**Clathrin light chain A (CLTA) in Chlorocebus sabaeus**

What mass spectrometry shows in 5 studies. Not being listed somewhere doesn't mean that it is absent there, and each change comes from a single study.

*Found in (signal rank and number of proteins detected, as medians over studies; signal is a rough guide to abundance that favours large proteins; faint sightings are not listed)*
- COS-7 cells  #580 of 7900 (1 study)
- Vero E6 cells (Chlorocebus sabaeus with Severe acute respiratory syndrome coronavirus 2)  #470 of 4300 (4 studies, 260 to 2500)
- Vero E6 cells  #1600 of 5100 (2 studies, 460 to 2800)